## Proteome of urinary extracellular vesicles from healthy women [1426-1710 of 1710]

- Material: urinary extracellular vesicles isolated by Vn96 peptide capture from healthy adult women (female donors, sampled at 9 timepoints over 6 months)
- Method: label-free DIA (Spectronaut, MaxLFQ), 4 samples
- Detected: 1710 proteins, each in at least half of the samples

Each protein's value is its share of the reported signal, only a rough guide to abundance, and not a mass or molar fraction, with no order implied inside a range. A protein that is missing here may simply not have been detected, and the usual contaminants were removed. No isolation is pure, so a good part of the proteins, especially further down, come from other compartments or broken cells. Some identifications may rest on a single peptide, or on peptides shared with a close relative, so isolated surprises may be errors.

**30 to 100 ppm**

| gene | protein id | description |
| --- | --- | --- |
| ACLY | P53396 | ATP-citrate synthase |
| ACO2 | Q99798 | Aconitate hydratase, mitochondrial |
| ADAM22 | Q9P0K1 | Disintegrin and metalloproteinase domain-containing protein 22 |
| ADSS2 | P30520 | Adenylosuccinate synthetase isozyme 2 |
| ALDH4A1 | P30038 | Delta-1-pyrroline-5-carboxylate dehydrogenase, mitochondrial |
| AMN | Q9BXJ7 | Protein amnionless |
| ANG | P03950 | Angiogenin |
| AP1G1 | O43747 | AP-1 complex subunit gamma-1 |
| ART3 | Q13508 | Ecto-ADP-ribosyltransferase 3 |
| ATP6V0C | P27449 | V-type proton ATPase 16 kDa proteolipid subunit c |
| ATP6V1G3 | Q96LB4 | V-type proton ATPase subunit G 3 |
| B2M | P61769 | Beta-2-microglobulin |
| B3GNT9 | Q6UX72 | UDP-GlcNAc:betaGal beta-1,3-N-acetylglucosaminyltransferase 9 |
| BCAP31 | P51572 | B-cell receptor-associated protein 31 |
| BIN1 | O00499 | Myc box-dependent-interacting protein 1 |
| C7 | P10643 | Complement component C7 |
| CA12 | O43570 | Carbonic anhydrase 12 |
| CAMP | P49913 | Cathelicidin antimicrobial peptide |
| CAT | P04040 | Catalase |
| CD177 | Q8N6Q3 | CD177 antigen |
| CD38 | P28907 | ADP-ribosyl cyclase/cyclic ADP-ribose hydrolase 1 |
| CDC42BPB | Q9Y5S2 | Serine/threonine-protein kinase MRCK beta |
| CFH | P08603 | Complement factor H |
| CHKB | Q9Y259 | Choline/ethanolamine kinase |
| CHST3 | Q7LGC8 | Carbohydrate sulfotransferase 3 |
| COASY | Q13057 | Bifunctional coenzyme A synthase |
| COMP | P49747 | Cartilage oligomeric matrix protein |
| COPE | O14579 | Coatomer subunit epsilon |
| CPAMD8 | Q8IZJ3 | C3 and PZP-like alpha-2-macroglobulin domain-containing protein 8 |
| CPPED1 | Q9BRF8 | Serine/threonine-protein phosphatase CPPED1 |
| CRB2 | Q5IJ48 | Protein crumbs homolog 2 |
| CRIP2 | P52943 | Cysteine-rich protein 2 |
| CRTAC1 | Q9NQ79 | Cartilage acidic protein 1 |
| CRYAA | P02489 | Alpha-crystallin A chain |
| CSNK2B | P67870 | Casein kinase II subunit beta |
| CYB561 | P49447 | Transmembrane ascorbate-dependent reductase CYB561 |
| DBNL | Q9UJU6 | Drebrin-like protein |
| DLD | P09622 | Dihydrolipoyl dehydrogenase, mitochondrial |
| DMBT1 | Q9UGM3 | Scavenger receptor cysteine-rich domain-containing protein DMBT1 |
| DNAJA1 | P31689 | DnaJ homolog subfamily A member 1 |
| DNAJB6 | O75190 | DnaJ homolog subfamily B member 6 |
| DNPEP | Q9ULA0 | Aspartyl aminopeptidase |
| DPYSL2 | Q16555 | Dihydropyrimidinase-related protein 2 |
| DYNLL1 | P63167 | Dynein light chain 1, cytoplasmic |
| EFNB1 | P98172 | Ephrin-B1 |
| EIF3E | P60228 | Eukaryotic translation initiation factor 3 subunit E |
| ENOSF1 | Q7L5Y1 | Mitochondrial enolase superfamily member 1 |
| ENPP2 | Q13822 | Autotaxin |
| ERV3-1 | Q14264 | Endogenous retrovirus group 3 member 1 Env polyprotein |
| ETFB | P38117 | Electron transfer flavoprotein subunit beta |
| FAM177A1 | Q8N128 | Protein FAM177A1 |
| FBLN2 | P98095 | Fibulin-2 |
| FBLN7 | Q53RD9 | Fibulin-7 |
| FH | P07954 | Fumarate hydratase, mitochondrial |
| FLNB | O75369 | Filamin-B |
| FN3K | Q9H479 | Fructosamine-3-kinase |
| FTH1 | P02794 | Ferritin heavy chain |
| G6PD | P11413 | Glucose-6-phosphate 1-dehydrogenase |
| GAMT | Q14353 | Guanidinoacetate N-methyltransferase |
| GARS1 | P41250 | Glycine--tRNA ligase |
| GAS8 | O95995 | Dynein regulatory complex subunit 4 |
| GFPT1 | Q06210 | Glutamine--fructose-6-phosphate aminotransferase [isomerizing] 1 |
| GGPS1 | O95749 | Geranylgeranyl pyrophosphate synthase |
| GLRX | P35754 | Glutaredoxin-1 |
| GLUD1 | P00367 | Glutamate dehydrogenase 1, mitochondrial |
| GMPPA | Q96IJ6 | Mannose-1-phosphate guanylyltransferase regulatory subunit alpha |
| GMPR2 | Q9P2T1 | GMP reductase 2 |
| GNG5 | P63218 | Guanine nucleotide-binding protein G(I)/G(S)/G(O) subunit gamma-5 |
| GNG7 | O60262 | Guanine nucleotide-binding protein G(I)/G(S)/G(O) subunit gamma-7 |
| GSDME | O60443 | Gasdermin-E |
| GSTK1 | Q9Y2Q3 | Glutathione S-transferase kappa 1 |
| H2AC11 | P0C0S8 | Histone H2A type 1 |
| HADHA | P40939 | Trifunctional enzyme subunit alpha, mitochondrial |
| HDDC2 | Q7Z4H3 | 5'-deoxynucleotidase HDDC2 |
| HEBP2 | Q9Y5Z4 | Heme-binding protein 2 |
| HGD | Q93099 | Homogentisate 1,2-dioxygenase |
| HINT1 | P49773 | Adenosine 5'-monophosphoramidase HINT1 |
| HMCN2 | Q8NDA2 | Hemicentin-2 |
| HPRT1 | P00492 | Hypoxanthine-guanine phosphoribosyltransferase |
| HSPA12A | O43301 | Heat shock 70 kDa protein 12A |
| HSPA4L | O95757 | Heat shock 70 kDa protein 4L |
| HSPA9 | P38646 | Stress-70 protein, mitochondrial |
| IFITM1 | P13164 | Interferon-induced transmembrane protein 1 |
| IGHV3-13 | P01766 | Immunoglobulin heavy variable 3-13 |
| ITGAV | P06756 | Integrin alpha-V |
| KIF3A | Q9Y496 | Kinesin-like protein KIF3A |
| KIF3B | O15066 | Kinesin-like protein KIF3B |
| KIFAP3 | Q92845 | Kinesin-associated protein 3 |
| KIRREL1 | Q96J84 | Kin of IRRE-like protein 1 |
| KPNA1 | P52294 | Importin subunit alpha-5 |
| LAMA1 | P25391 | Laminin subunit alpha-1 |
| LAMTOR1 | Q6IAA8 | Ragulator complex protein LAMTOR1 |
| LCN2 | P80188 | Neutrophil gelatinase-associated lipocalin |
| LCP1 | P13796 | Plastin-2 |
| LRFN3 | Q9BTN0 | Leucine-rich repeat and fibronectin type-III domain-containing protein 3 |
| LRRC47 | Q8N1G4 | Leucine-rich repeat-containing protein 47 |
| MAP2K1 | Q02750 | Dual specificity mitogen-activated protein kinase kinase 1 |
| MAP2K2 | P36507 | Dual specificity mitogen-activated protein kinase kinase 2 |
| MENT | Q9BUN1 | Protein MENT |
| MPI | P34949 | Mannose-6-phosphate isomerase |
| MYG1 | Q9HB07 | MYG1 exonuclease |
| MYO6 | Q9UM54 | Unconventional myosin-VI |
| MYOF | Q9NZM1 | Myoferlin |
| NANS | Q9NR45 | N-acetylneuraminate-9-phosphate synthase |
| NAP1L4 | Q99733 | Nucleosome assembly protein 1-like 4 |
| NAXD | Q8IW45 | ATP-dependent (S)-NAD(P)H-hydrate dehydratase |
| NDRG2 | Q9UN36 | Protein NDRG2 |
| NECTIN4 | Q96NY8 | Nectin-4 |
| NF2 | P35240 | Merlin |
| NGFR | P08138 | Tumor necrosis factor receptor superfamily member 16 |
| NHLRC3 | Q5JS37 | NHL repeat-containing protein 3 |
| NIF3L1 | Q9GZT8 | NIF3-like protein 1 |
| NPEPL1 | Q8NDH3 | Probable aminopeptidase NPEPL1 |
| NPL | Q9BXD5 | N-acetylneuraminate lyase |
| NT5E | P21589 | 5'-nucleotidase |
| OLA1 | Q9NTK5 | Obg-like ATPase 1 |
| OVCH2 | Q7RTZ1 | Ovochymase-2 |
| P3H1 | Q32P28 | Prolyl 3-hydroxylase 1 |
| PARD6B | Q9BYG5 | Partitioning defective 6 homolog beta |
| PCYT2 | Q99447 | Ethanolamine-phosphate cytidylyltransferase |
| PDLIM5 | Q96HC4 | PDZ and LIM domain protein 5 |
| PEX11B | O96011 | Peroxisomal membrane protein 11B |
| PFAS | O15067 | Phosphoribosylformylglycinamidine synthase |
| PFKFB2 | O60825 | 6-phosphofructo-2-kinase/fructose-2,6-bisphosphatase 2 |
| PGM3 | O95394 | Phosphoacetylglucosamine mutase |
| PLEKHF2 | Q9H8W4 | Pleckstrin homology domain-containing family F member 2 |
| PLIN4 | Q96Q06 | Perilipin-4 |
| PLOD1 | Q02809 | Procollagen-lysine,2-oxoglutarate 5-dioxygenase 1 |
| PLOD2 | O00469 | Procollagen-lysine,2-oxoglutarate 5-dioxygenase 2 |
| PLXNB2 | O15031 | Plexin-B2 |
| PMVK | Q15126 | Phosphomevalonate kinase |
| PPP2CB | P62714 | Serine/threonine-protein phosphatase 2A catalytic subunit beta isoform |
| PPP2R5A | Q15172 | Serine/threonine-protein phosphatase 2A 56 kDa regulatory subunit alpha isoform |
| PRKAA1 | Q13131 | 5'-AMP-activated protein kinase catalytic subunit alpha-1 |
| PRKCD | Q05655 | Protein kinase C delta type |
| PRKCE | Q02156 | Protein kinase C epsilon type |
| PRMT5 | O14744 | Protein arginine N-methyltransferase 5 |
| PRNP | P04156 | Major prion protein |
| PRTN3 | P24158 | Myeloblastin |
| PSMB3 | P49720 | Proteasome subunit beta type-3 |
| PSMC1 | P62191 | 26S proteasome regulatory subunit 4 |
| PSMC2 | P35998 | 26S proteasome regulatory subunit 7 |
| PSMD12 | O00232 | 26S proteasome non-ATPase regulatory subunit 12 |
| PSMD13 | Q9UNM6 | 26S proteasome non-ATPase regulatory subunit 13 |
| PTPN13 | Q12923 | Tyrosine-protein phosphatase non-receptor type 13 |
| PYCR3 | Q53H96 | Pyrroline-5-carboxylate reductase 3 |
| QNG1 | Q5T6V5 | Queuosine 5'-phosphate N-glycosylase/hydrolase |
| RAB12 | Q6IQ22 | Ras-related protein Rab-12 |
| RAB22A | Q9UL26 | Ras-related protein Rab-22A |
| RAB23 | Q9ULC3 | Ras-related protein Rab-23 |
| RAB27B | O00194 | Ras-related protein Rab-27B |
| RAB34 | Q9BZG1 | Ras-related protein Rab-34 |
| RABGGTB | P53611 | Geranylgeranyl transferase type-2 subunit beta |
| RAC2 | P15153 | Ras-related C3 botulinum toxin substrate 2 |
| RACK1 | P63244 | Small ribosomal subunit protein RACK1 |
| RAP1GDS1 | P52306 | Rap1 GTPase-GDP dissociation stimulator 1 |
| RIPOR1 | Q6ZS17 | Rho family-interacting cell polarization regulator 1 |
| RNASET2 | O00584 | Ribonuclease T2 |
| RPL30 | P62888 | Large ribosomal subunit protein eL30 |
| RPS3 | P23396 | Small ribosomal subunit protein uS3 |
| RPS3A | P61247 | Small ribosomal subunit protein eS1 |
| RPS4X | P62701 | Small ribosomal subunit protein eS4, X isoform |
| RTRAF | Q9Y224 | RNA transcription, translation and transport factor protein |
| RUVBL1 | Q9Y265 | RuvB-like 1 |
| SARS1 | P49591 | Serine--tRNA ligase, cytoplasmic |
| SCAMP1 | O15126 | Secretory carrier-associated membrane protein 1 |
| SEC13 | P55735 | Protein SEC13 homolog |
| SEPTIN7 | Q16181 | Septin-7 |
| SERINC3 | Q13530 | Serine incorporator 3 |
| SERPINB9 | P50453 | Serpin B9 |
| SLC16A4 | O15374 | Monocarboxylate transporter 5 |
| SLC22A13 | Q9Y226 | Solute carrier family 22 member 13 |
| SLC31A1 | O15431 | High affinity copper uptake protein 1 |
| SMCO3 | A2RU48 | Single-pass membrane and coiled-coil domain-containing protein 3 |
| SSH3 | Q8TE77 | Protein phosphatase Slingshot homolog 3 |
| ST14 | Q9Y5Y6 | Suppressor of tumorigenicity 14 protein |
| STAM2 | O75886 | Signal transducing adapter molecule 2 |
| STAT3 | P40763 | Signal transducer and activator of transcription 3 |
| STX4 | Q12846 | Syntaxin-4 |
| STXBP4 | Q6ZWJ1 | Syntaxin-binding protein 4 |
| SUCLG2 | Q96I99 | Succinate--CoA ligase [GDP-forming] subunit beta, mitochondrial |
| TBC1D13 | Q9NVG8 | TBC1 domain family member 13 |
| TINAGL1 | Q9GZM7 | Tubulointerstitial nephritis antigen-like |
| TLN1 | Q9Y490 | Talin-1 |
| TMEM109 | Q9BVC6 | Voltage-gated monoatomic cation channel TMEM109 |
| TMEM132A | Q24JP5 | Transmembrane protein 132A |
| TNPO1 | Q92973 | Transportin-1 |
| TPBGL | P0DKB5 | Trophoblast glycoprotein-like |
| TPT1 | P13693 | Translationally-controlled tumor protein |
| TSPAN9 | O75954 | Tetraspanin-9 |
| UBA3 | Q8TBC4 | NEDD8-activating enzyme E1 catalytic subunit |
| UBE2M | P61081 | NEDD8-conjugating enzyme Ubc12 |
| UBXN6 | Q9BZV1 | UBX domain-containing protein 6 |
| UPK3B | Q9BT76 | Uroplakin-3b |
| UQCRC1 | P31930 | Cytochrome b-c1 complex subunit 1, mitochondrial |
| USO1 | O60763 | General vesicular transport factor p115 |
| USP14 | P54578 | Ubiquitin carboxyl-terminal hydrolase 14 |
| VARS1 | P26640 | Valine--tRNA ligase |
| VBP1 | P61758 | Prefoldin subunit 3 |
| WFDC2 | Q14508 | WAP four-disulfide core domain protein 2 |
| XPO7 | Q9UIA9 | Exportin-7 |
| XYLB | O75191 | Xylulose kinase |

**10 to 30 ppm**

| gene | accession | description |
| --- | --- | --- |
| ALDH1A3 | P47895 | Retinaldehyde dehydrogenase 3 |
| ANXA3 | P12429 | Annexin A3 |
| AP1M1 | Q9BXS5 | AP-1 complex subunit mu-1 |
| ARG1 | P05089 | Arginase-1 |
| ATG3 | Q9NT62 | Ubiquitin-like-conjugating enzyme ATG3 |
| ATP5PO | P48047 | ATP synthase peripheral stalk subunit OSCP, mitochondrial |
| BNIPL | Q7Z465 | Bcl-2/adenovirus E1B 19 kDa-interacting protein 2-like protein |
| C2orf72 | A6NCS6 | Uncharacterized protein C2orf72 |
| C8B | P07358 | Complement component C8 beta chain |
| CACNA2D2 | Q9NY47 | Voltage-dependent calcium channel subunit alpha-2/delta-2 |
| CAPN6 | Q9Y6Q1 | Calpain-6 |
| CFD | P00746 | Complement factor D |
| CLIC3 | O95833 | Chloride intracellular channel protein 3 |
| CLRN3 | Q8NCR9 | Clarin-3 |
| CORO1C | Q9ULV4 | Coronin-1C |
| CPNE6 | O95741 | Copine-6 |
| CYB5R3 | P00387 | NADH-cytochrome b5 reductase 3 |
| CYP4A11 | Q02928 | Cytochrome P450 4A11 |
| DARS1 | P14868 | Aspartate--tRNA ligase, cytoplasmic |
| DHRS11 | Q6UWP2 | Dehydrogenase/reductase SDR family member 11 |
| EIF3I | Q13347 | Eukaryotic translation initiation factor 3 subunit I |
| GIPC2 | Q8TF65 | PDZ domain-containing protein GIPC2 |
| GMDS | O60547 | GDP-mannose 4,6 dehydratase |
| HMGCL | P35914 | Hydroxymethylglutaryl-CoA lyase, mitochondrial |
| HTRA1 | Q92743 | Serine protease HTRA1 |
| IGKV1-17 | P01599 | Immunoglobulin kappa variable 1-17 |
| IGLV2-18 | A0A075B6J9 | Immunoglobulin lambda variable 2-18 |
| IMPA1 | P29218 | Inositol monophosphatase 1 |
| ITGB1 | P05556 | Integrin beta-1 |
| KYNU | Q16719 | Kynureninase |
| LGALS1 | P09382 | Galectin-1 |
| LRRC38 | Q5VT99 | Leucine-rich repeat-containing protein 38 |
| MAOB | P27338 | Amine oxidase [flavin-containing] B |
| MGP | P08493 | Matrix Gla protein |
| MMP17 | Q9ULZ9 | Matrix metalloproteinase-17 |
| MTAP | Q13126 | S-methyl-5'-thioadenosine phosphorylase |
| MYH10 | P35580 | Myosin-10 |
| NT5C2 | P49902 | Cytosolic purine 5'-nucleotidase |
| PDIA6 | Q15084 | Protein disulfide-isomerase A6 |
| PI16 | Q6UXB8 | Peptidase inhibitor 16 |
| PIP4P1 | Q86T03 | Type 1 phosphatidylinositol 4,5-bisphosphate 4-phosphatase |
| PPP2R5E | Q16537 | Serine/threonine-protein phosphatase 2A 56 kDa regulatory subunit epsilon isoform |
| PRKAG1 | P54619 | 5'-AMP-activated protein kinase subunit gamma-1 |
| PRKAR1A | P10644 | cAMP-dependent protein kinase type I-alpha regulatory subunit |
| PRPS2 | P11908 | Ribose-phosphate pyrophosphokinase 2 |
| PSEN1 | P49768 | Presenilin-1 |
| PSMA2 | P25787 | Proteasome subunit alpha type-2 |
| PSMC3 | P17980 | 26S proteasome regulatory subunit 6A |
| RABGGTA | Q92696 | Geranylgeranyl transferase type-2 subunit alpha |
| RO60 | P10155 | RNA-binding protein RO60 |
| RPL11 | P62913 | Large ribosomal subunit protein uL5 |
| RPS8 | P62241 | Small ribosomal subunit protein eS8 |
| SCCPDH | Q8NBX0 | Saccharopine dehydrogenase-like oxidoreductase |
| SEC22B | O75396 | Vesicle-trafficking protein SEC22b |
| SLC30A7 | Q8NEW0 | Zinc transporter 7 |
| SLC39A14 | Q15043 | Metal cation symporter ZIP14 |
| SULT2B1 | O00204 | Sulfotransferase 2B1 |
| SYTL4 | Q96C24 | Synaptotagmin-like protein 4 |
| TGM4 | P49221 | Protein-glutamine gamma-glutamyltransferase 4 |
| TNFRSF11B | O00300 | Tumor necrosis factor receptor superfamily member 11B |
| TOR1A | O14656 | Torsin-1A |
| TST | Q16762 | Thiosulfate sulfurtransferase |
| VAC14 | Q08AM6 | Protein VAC14 homolog |
| VPS16 | Q9H269 | Vacuolar protein sorting-associated protein 16 homolog |
| VPS18 | Q9P253 | Vacuolar protein sorting-associated protein 18 homolog |

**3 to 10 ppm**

| gene | accession | protein |
| --- | --- | --- |
| ALDH3A2 | P51648 | Aldehyde dehydrogenase family 3 member A2 |
| APOA5 | Q6Q788 | Apolipoprotein A-V |
| ARMT1 | Q9H993 | Damage-control phosphatase ARMT1 |
| CAMK2D | Q13557 | Calcium/calmodulin-dependent protein kinase type II subunit delta |
| CES2 | O00748 | Cocaine esterase |
| COX4I1 | P13073 | Cytochrome c oxidase subunit 4 isoform 1, mitochondrial |
| CSRP1 | P21291 | Cysteine and glycine-rich protein 1 |
| DOP1B | Q9Y3R5 | Protein DOP1B |
| ECI1 | P42126 | Enoyl-CoA delta isomerase 1, mitochondrial |
| EIF4H | Q15056 | Eukaryotic translation initiation factor 4H |
| MTHFS | P49914 | 5-formyltetrahydrofolate cyclo-ligase |
| MUC5AC | P98088 | Mucin-5AC |
| PSMC4 | P43686 | 26S proteasome regulatory subunit 6B |
| RAB3A | P20336 | Ras-related protein Rab-3A |
| SLC2A9 | Q9NRM0 | Solute carrier family 2, facilitated glucose transporter member 9 |
| THNSL2 | Q86YJ6 | Threonine synthase-like 2 |

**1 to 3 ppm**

| gene | accession | name |
| --- | --- | --- |
| CUL3 | Q13618 | Cullin-3 |
| SEC14L2 | O76054 | SEC14-like protein 2 |